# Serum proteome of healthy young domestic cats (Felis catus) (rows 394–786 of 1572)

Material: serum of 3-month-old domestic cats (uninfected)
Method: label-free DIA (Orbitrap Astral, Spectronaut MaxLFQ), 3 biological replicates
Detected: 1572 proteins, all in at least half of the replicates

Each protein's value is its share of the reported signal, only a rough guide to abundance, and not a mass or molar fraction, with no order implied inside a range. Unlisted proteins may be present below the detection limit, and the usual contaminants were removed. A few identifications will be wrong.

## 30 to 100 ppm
gene name	description
A0A291NGZ7	IgH variable region
A0A291NH79	Ig lambda variable
A0A2I2UE49	Ubiquitin-like domain-containing protein
A0A2I2UHF2	Phosphofructokinase domain-containing protein
A0A2I2UYA4	AIG1-type G domain-containing protein
A0A2I2V5I2	Tripeptidyl-peptidase 1
A0A337RT34	6-phosphofructokinase type C
A0A337RXE8	Heat shock protein family A (Hsp70) member 1B
A0A337S8X8	AHNAK nucleoprotein
A0A5F5XBY9	Ig-like domain-containing protein
A0A5F5XRP7	Ig-like domain-containing protein
A0A5F5XYI9	ADP ribosylation factor 6
A0A5F5Y438	Ig-like domain-containing protein
A9NJ73	lysozyme
ACAN	Aggrecan core protein
ACTN1	Alpha-actinin-1
ACTR3	Actin-related protein 3
ADAMDEC1	ADAM like decysin 1
ADAMTS13	ADAM metallopeptidase with thrombospondin type 1 motif 13
ADAMTSL4	ADAMTS like 4
ADGRG6	Adhesion G protein-coupled receptor G6
ADGRL4	Adhesion G protein-coupled receptor L4
ADSL	Adenylosuccinate lyase
AHCY	Adenosylhomocysteinase
AHSA1	Activator of HSP90 ATPase activity 1
AKAP12	A-kinase anchoring protein 12
ALDH7A1	aldehyde dehydrogenase (NAD(+))
ALDH9A1	4-trimethylaminobutyraldehyde dehydrogenase
ALDOB	Fructose-bisphosphate aldolase
ANGPTL6	Angiopoietin like 6
ANXA11	Annexin
ANXA2	Annexin
APOF	Apolipoprotein F
ARHGAP18	Rho GTPase activating protein 18
ARHGDIA	Rho GDP-dissociation inhibitor 1
ARL8B	ADP-ribosylation factor-like protein 8B
ARPC2	Arp2/3 complex 34 kDa subunit
ART3	NAD(P)(+)--arginine ADP-ribosyltransferase
ATOX1	Copper transport protein ATOX1
ATP5F1A	ATP synthase subunit alpha
AXL	receptor protein-tyrosine kinase
B3GNT2	Hexosyltransferase
B4GAT1	Beta-1,4-glucuronyltransferase 1
BAG6	Large proline-rich protein BAG6
BASP1	Brain abundant membrane attached signal protein 1
BAX	BCL2 associated X, apoptosis regulator
BCAM	Basal cell adhesion molecule (Lutheran blood group)
BCHE	Carboxylic ester hydrolase
BPI	Bactericidal permeability-increasing protein
BPIFC	Bactericidal permeability-increasing protein
BSG	Basigin
C3orf85	Chromosome 3 open reading frame 85
CACNA2D1	Calcium voltage-gated channel auxiliary subunit alpha2delta 1
CADM1	Cell adhesion molecule 1
CALD1	Caldesmon 1
CALM1	EF-hand domain-containing protein
CALR	Calreticulin
CAPG	Capping actin protein, gelsolin like
CAPZA1	F-actin-capping protein subunit alpha
CARHSP1	Calcium regulated heat stable protein 1
CAT	Catalase
CAVIN2	Caveolae associated protein 2
CBLN4	Cerebellin 4
CBS	Cystathionine beta-synthase
CCL16	C-C motif chemokine
CCN2	CCN family member 2
CCT2	T-complex protein 1 subunit beta
CCT4	T-complex protein 1 subunit delta
CCT8	T-complex protein 1 subunit theta
CD109	CD109 molecule
CD248	CD248 molecule
CD93	CD93 molecule
CDHR1	Photoreceptor cadherin
CE3H16orf89	Chromosome E3 C16orf89 homolog
CGREF1	Cell growth regulator with EF-hand domain 1
CHAD	Chondroadherin
CHL1	Cell adhesion molecule L1 like
CLIC1	Chloride intracellular channel protein
CLSTN1	Calsyntenin 1
CLTC	Clathrin heavy chain
CNOT1	CCR4-NOT transcription complex subunit 1
CNTN1	Contactin-1
CNTN4	Contactin 4
COL15A1	Collagen type XV alpha 1 chain
COL1A2	Collagen type I alpha 2 chain
COL21A1	Collagen type XXI alpha 1 chain
COL3A1	Collagen type III alpha 1 chain
COL5A1	Collagen type V alpha 1 chain
COL6A2	Collagen type VI alpha 2 chain
CORO1A	Coronin
CPE	Carboxypeptidase E
CRHBP	Corticotropin-releasing factor-binding protein
CRTAC1	Cartilage acidic protein 1
CSRP1	Cysteine and glycine-rich protein 1
CTSD	Cathepsin D
DAG1	Dystroglycan 1
DENND6A	DENN domain containing 6A
DIAPH1	Diaphanous related formin 1
DMKN	Dermokine
DMRTC2	Small ribosomal subunit protein eS19
DNM2	dynamin GTPase
DSG2	Desmoglein 2
EEF1G	Elongation factor 1-gamma
EEF2	Eukaryotic translation elongation factor 2
EFEMP2	EGF containing fibulin extracellular matrix protein 2
EHD3	EH domain containing 3
EHD4	EH domain containing 4
EIF2S3B	protein-synthesizing GTPase
EIF4A2	Eukaryotic initiation factor 4A-II
EIF4G1	Eukaryotic translation initiation factor 4 gamma 1
EIF5A	Eukaryotic translation initiation factor 5A-1
ELANE	Elastase, neutrophil expressed
ELN	Elastin
EMILIN1	Elastin microfibril interfacer 1
ERP44	Endoplasmic reticulum protein 44
EXT2	Exostosin glycosyltransferase 2
F8	Coagulation factor VIII
FABP4	Fatty acid-binding protein, adipocyte
FAM114A1	Family with sequence similarity 114 member A1
FAM20C	FAM20C golgi associated secretory pathway kinase
FAP	Fibroblast activation protein alpha
FAT1	FAT atypical cadherin 1
FBL	Fibrillarin
FBLN2	Fibulin 2
FBLN5	Fibulin-5
FGD4	Dynamin-1-like protein
FGL2	Fibrinogen like 2
FHOD1	Formin homology 2 domain containing 1
FLT4	Vascular endothelial growth factor receptor 3
FSTL1	Follistatin-related protein 1
GAL	Galanin peptides
GALK1	Galactokinase 1
GALNT2	Polypeptide N-acetylgalactosaminyltransferase
GDI2	Rab GDP dissociation inhibitor
GGH	folate gamma-glutamyl hydrolase
GLIPR2	GLI pathogenesis related 2
GLNE1	Hemoglobin subunit alpha
GNAI2	Guanine nucleotide-binding protein G(i) subunit alpha-2
GNPDA2	Glucosamine-6-phosphate isomerase
GNPTG	N-acetylglucosamine-1-phosphate transferase subunit gamma
GOLM1	Golgi membrane protein 1
GP1BB	Glycoprotein Ib platelet subunit beta
GP9	Glycoprotein IX platelet
GPC1	Glypican-1
H2AZ1	Histone H2A
HMCN2	Hemicentin 2
HMGB1	High mobility group protein B1
HMGB2	High mobility group protein B2
HNRNPA2B1	Heterogeneous nuclear ribonucleoproteins A2/B1
HNRNPH1	Heteroous nuclear ribonucleoprotein H1
HNRNPK	Heterogeneous nuclear ribonucleoprotein K
HNRNPU	Heteroous nuclear ribonucleoprotein U
HSPA9	Stress-70 protein, mitochondrial
HSPB1	Heat shock protein beta-1
HSPD1	60 kDa heat shock protein, mitochondrial
HSPG2	Heparan sulfate proteoglycan 2
HTRA1	HtrA serine peptidase 1
HYAL2	Hyaluronidase
HYOU1	Hypoxia up-regulated protein 1
ICOSLG	Inducible T cell costimulator ligand
IDH1	Isocitrate dehydrogenase
IGFBP5	Insulin-like growth factor-binding protein 5
IL1R2	Interleukin 1 receptor type 2
ILF2	Interleukin enhancer binding factor 2
INHBE	Inhibin subunit beta E
IPO5	Importin 5
ITGA5	Integrin subunit alpha 5
ITGAM	Integrin subunit alpha M
ITGAV	Integrin subunit alpha V
ITGB3	Integrin beta
ITIH5	Inter-alpha-trypsin inhibitor heavy chain 5
ITM2B	Integral membrane protein 2
JUP	Junction plakoglobin
KIF2A	Kinesin-like protein
KPNB1	Karyopherin subunit beta 1
KRTDAP	Keratinocyte differentiation associated protein
LAMB1	Laminin subunit beta 1
LAMP1	Lysosomal associated membrane protein 1
LDHA	L-lactate dehydrogenase
LDHB	L-lactate dehydrogenase
LGALS3	Galectin
LIPG	Lipase G, endothelial type
LMAN2	Lectin, mannose binding 2
LOC101093951	GB1/RHD3-type G domain-containing protein
LOC101097782	Butyrophilin like 9
LOC101100387	Enoyl reductase (ER) domain-containing protein
LOC105259618	Ig-like domain-containing protein
LOX	Lysyl oxidase homolog
LOXL1	protein-lysine 6-oxidase
LRP1	LDL receptor related protein 1
LTBP1	Latent transforming growth factor beta binding protein 1
LTBP4	Latent transforming growth factor beta binding protein 4
M3VU84	Peptidase S1 domain-containing protein
M3X1Y7	Ig-like domain-containing protein
M3X7R1	Ig-like domain-containing protein
MACROH2A1	Core histone macro-H2A
MARCKS	Myristoylated alanine-rich C-kinase substrate
MATN3	Matrilin 3
MCAM	Melanoma cell adhesion molecule
MINPP1	Multiple inositol polyphosphate phosphatase 1
MMP2	72 kDa type IV collagenase
MOB1A	MOB kinase activator 1A
MPIG6B	Megakaryocyte and platelet inhibitory receptor G6b
MRC1	Mannose receptor C-type 1
MYL6	Myosin light chain 6
MYO1F	Myosin IF
NAPA	NSF attachment protein alpha
NBEAL2	Neurobeachin like 2
NECTIN1	Nectin cell adhesion molecule 1
NIBAN1	Niban apoptosis regulator 1
NIBAN2	Niban apoptosis regulator 2
NID1	Nidogen 1
NPM1	Nucleophosmin
NPTX1	Neuronal pentraxin 1
NUCB1	Nucleobindin-1
OGN	Mimecan
OIT3	Oncoprotein induced transcript 3
OLFM1	Olfactomedin 1
OLFM3	Olfactomedin 3
OLFML3	Olfactomedin like 3
P3H3	procollagen-proline 3-dioxygenase
P4HB	Protein disulfide-isomerase
PABPC1	Polyadenylate-binding protein
PAFAH1B2	Platelet-activating factor acetylhydrolase IB subunit alpha2
PAPLN	Papilin, proteoglycan like sulfated glycoprotein
PCDH17	Protocadherin 17
PCDH18	Protocadherin 18
PCDHGA4	Protocadherin gamma subfamily A, 4
PDCD6IP	Programmed cell death 6 interacting protein
PDGFC	Platelet-derived growth factor C
PDGFD	Platelet-derived growth factor D
PDLIM1	PDZ and LIM domain 1
PGAM1	Phosphoglycerate mutase
PGD	6-phosphogluconate dehydrogenase, decarboxylating
PGLYRP1	Peptidoglycan recognition protein 1
PGM3	Phosphoacetylglucosamine mutase
PGP	Glycerol-3-phosphate phosphatase
PKM	Pyruvate kinase PKM
PLA1A	Phospholipase A1 member A
PLIN1	Perilipin
PLIN3	Perilipin
PLXDC1	Plexin domain containing 1
PODXL	Podocalyxin
PPIB	Peptidyl-prolyl cis-trans isomerase
PPM1J	Rho-related GTP-binding protein RhoC
PPP2R1B	Protein phosphatase 2 scaffold subunit Abeta
PRDX1	Peroxiredoxin-1
PRDX3	Thioredoxin-dependent peroxide reductase, mitochondrial
PSAP	Prosaposin
PSMA1	Proteasome subunit alpha type
PSMA6	Proteasome 20S subunit alpha 6
PSMB2	Proteasome subunit beta
PSMB6	Proteasome subunit beta
PSMB7	Proteasome subunit beta
PSMD12	Proteasome 26S subunit, non-ATPase 12
PSMD2	26S proteasome non-ATPase regulatory subunit 2
PSMD5	26S proteasome non-ATPase regulatory subunit 5
PSMD6	26S proteasome non-ATPase regulatory subunit 6
PSME1	Proteasome activator complex subunit 1
PSME2	Proteasome activator complex subunit 2
PTBP1	Polypyrimidine tract-binding protein 1
PTPRG	protein-tyrosine-phosphatase
PTX3	Pentraxin 3
PXDN	Peroxidasin
QPCT	Glutaminyl-peptide cyclotransferase
RAB14	Ras-related protein Rab-14
RAB1B	small monomeric GTPase
RAB6A	RAB6A, member RAS onco family
RAB7A	Ras-related protein Rab-7a
RAB8A	Ras-related protein Rab-8A
RAB8B	Ras-related protein Rab-8B
RAC2	Rac family small GTPase 2
RALA	RAS like proto-onco A
RAP1GDS1	Rap1 GTPase-GDP dissociation stimulator 1
RCN3	Reticulocalbin 3
REIC	Dickkopf 3 homolog
ROBO4	Roundabout guidance receptor 4
RPL12	Large ribosomal subunit protein uL11
RPL13	60S ribosomal protein L13
RPL13A	Large ribosomal subunit protein uL13
RPL14	Large ribosomal subunit protein eL14
RPL18A	Large ribosomal subunit protein eL20
RPL22	Large ribosomal subunit protein eL22
RPL23A	Large ribosomal subunit protein uL23
RPL26	Large ribosomal subunit protein uL24
RPL27	60S ribosomal protein L27
RPL27A	Large ribosomal subunit protein uL15
RPL31	Large ribosomal subunit protein eL31
RPL35	Large ribosomal subunit protein uL29
RPL4	Large ribosomal subunit protein uL4
RPLP0	60S acidic ribosomal protein P0
RPS10	Small ribosomal subunit protein eS10
RPS16	Small ribosomal subunit protein uS9
RPS18	Small ribosomal subunit protein uS13
RPS24	40S ribosomal protein S24
RPS7	40S ribosomal protein S7
RPS9	Small ribosomal subunit protein uS4
RSU1	Ras suppressor protein 1
RTL5	40S ribosomal protein S4
S100A4	Protein S100
SARS1	serine--tRNA ligase
SDSL	L-serine deaminase
SELL	L-selectin
SEMA7A	Semaphorin 7A
SERBP1	SERPINE1 mRNA binding protein 1
SERPINA11	Serpin family A member 11
SERPINA5	Serpin family A member 5
SERPINE1	Plasminogen activator inhibitor 1
SET	SET nuclear proto-oncogene
SFTPB	Pulmonary surfactant-associated protein B
SIL1	Nucleotide exchange factor SIL1
SLC2A3	Solute carrier family 2, facilitated glucose transporter member 3
SLC3A2	Solute carrier family 3 member 2
SND1	Staphylococcal nuclease domain-containing protein
SNRPB	Small nuclear ribonucleoprotein-associated protein
SNRPD3	Small nuclear ribonucleoprotein Sm D3
SNRPG	Small nuclear ribonucleoprotein G
SPINK5	Serine peptidase inhibitor Kazal type 5
SPR	Sepiapterin reductase
ST3GAL6	Type 2 lactosamine alpha-2,3-sialyltransferase
STAB1	Stabilin 1
SVEP1	Sushi, von Willebrand factor type A, EGF and pentraxin domain containing 1
TALDO1	Transaldolase
TCP1	T-complex protein 1 subunit alpha
TFG	Trafficking from ER to golgi regulator
TG	Thyroglobulin
TGFB1	Transforming growth factor beta
TMEM141	Prostaglandin-H2 D-isomerase
TMSB10	Thymosin beta
TNC	Tenascin C
TNIK	non-specific serine/threonine protein kinase
TPM4	Tropomyosin alpha-4 chain
TRIM23	Tripartite motif containing 23
TUBB2B	Tubulin beta chain
TXN	Thioredoxin
UBE2N	E2 ubiquitin-conjugating enzyme
UGP2	UTP--glucose-1-phosphate uridylyltransferase
UMPS	Uridine 5'-monophosphate synthase
VASN	Vasorin
VDAC1	Non-selective voltage-gated ion channel VDAC1
VIM	Vimentin
VPS13C	Vacuolar protein sorting 13 homolog C
VPS35	Vacuolar protein sorting-associated protein 35
VPS51	Vacuolar protein sorting-associated protein 51 homolog
WARS1	Tryptophan--tRNA ligase, cytoplasmic
XPO1	Exportin 1
ZYX	Zyxin

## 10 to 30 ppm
gene	protein name
A0A337SKT0	EF-hand domain-containing protein
A0A5F5XHM7	GBD/FH3 domain-containing protein
ATP6V1H	V-type proton ATPase subunit H
B1PSN8	Myeloperoxidase
BANF1	Barrier-to-autointegration factor
COL6A5	Collagen type VI alpha 5 chain
COL9A1	Collagen type IX alpha 1 chain
CSPG4	Chondroitin sulfate proteoglycan 4
CSTB	Cystatin domain-containing protein
DSP	Desmoplakin
ECPAS	Ecm29 proteasome adaptor and scaffold
EWSR1	EWS RNA binding protein 1
FAM3C	Protein FAM3C
FMNL1	Formin like 1
FMOD	Fibromodulin
FREM2	FRAS1 related extracellular matrix 2
GM2A	Ganglioside GM2 activator
GPC6	Glypican 6
GSDMD	Gasdermin D
ILF3	Interleukin enhancer binding factor 3
LOC102899713	Sushi domain-containing protein
MDH1	Malate dehydrogenase
MGAT5	alpha-1,6-mannosyl-glycoprotein 6-beta-N-acetylglucosaminyltransferase
MMP8	Matrix metallopeptidase 8
MMS19	MMS19 nucleotide excision repair protein
NAP1L1	Nucleosome assembly protein 1 like 1
NPTX2	Neuronal pentraxin 2
OLFML2B	Olfactomedin like 2B
PAPSS2	3'-phosphoadenosine 5'-phosphosulfate synthase 2
PDGFRB	Platelet-derived growth factor receptor beta
PDIA3	Protein disulfide-isomerase
PSMC2	26S proteasome regulatory subunit 7
PTPRS	protein-tyrosine-phosphatase
RAB18	Ras-related protein Rab-18
RAB5A	small monomeric GTPase
RNH1	Ribonuclease inhibitor
RPL36	60S ribosomal protein L36
RPL8	Large ribosomal subunit protein uL2
SNRPD2	Small nuclear ribonucleoprotein Sm D2
SRI	Sorcin
TGM2	Protein-glutamine gamma-glutamyltransferase 2
TIE1	receptor protein-tyrosine kinase
TOP1	DNA topoisomerase I
UBA1	Ubiquitin-like modifier-activating enzyme 1
VCP	Transitional endoplasmic reticulum ATPase
WDR1	WD repeat domain 1